## Zea mays LOC100284326, Mitochondrial import inner membrane translocase subunit Tim17/Tim22/Tim23 family protein

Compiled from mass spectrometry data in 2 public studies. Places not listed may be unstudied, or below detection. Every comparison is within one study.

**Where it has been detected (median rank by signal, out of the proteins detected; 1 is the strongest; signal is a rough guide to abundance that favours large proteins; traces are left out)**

  leaf	no. 1000 of 1700 (1 study)

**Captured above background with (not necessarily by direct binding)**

  FEA3-TurboID pull-down vs non-transgenic pull-down, in streptavidin pull-downs from shoot apices of maize plants treated with biotin vs streptavidin pull-downs from shoot apices of maize non-transgenic plants treated with biotin: quantified only in FEA3-Turbo (n=3)
  BAM1D-TurboID pull-down vs non-transgenic pull-down, in streptavidin pull-downs from shoot apices of maize plants treated with biotin vs streptavidin pull-downs from shoot apices of maize non-transgenic plants treated with biotin: quantified only in BAM1D-Turbo (n=3)